CAPS (Calcyphosin), Canis lupus

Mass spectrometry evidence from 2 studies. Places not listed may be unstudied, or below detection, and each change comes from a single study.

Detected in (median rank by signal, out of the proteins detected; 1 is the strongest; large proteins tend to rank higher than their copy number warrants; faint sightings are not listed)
mammary tumor [rank 140 of 2000 (1 study)]

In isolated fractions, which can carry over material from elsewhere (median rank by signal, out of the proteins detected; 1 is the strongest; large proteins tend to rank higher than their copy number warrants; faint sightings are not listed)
cerebrospinal fluid, extracellular vesicles [rank 75 of 1300 (1 study)]
cerebrospinal fluid, SEC fraction 4 [rank 260 of 1100 (1 study)]

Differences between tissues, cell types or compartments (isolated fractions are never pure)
pooled cerebrospinal fluid from dogs | SEC fraction 3 (EV-enriched) vs intact CSF | 120-fold higher (n=3)
pooled cerebrospinal fluid from dogs | SEC fraction 3 vs SEC fraction 4 | 8.9-fold higher (n=3)
pooled cerebrospinal fluid from dogs | SEC fraction 3 vs SEC fraction 5 | 120-fold higher (n=3)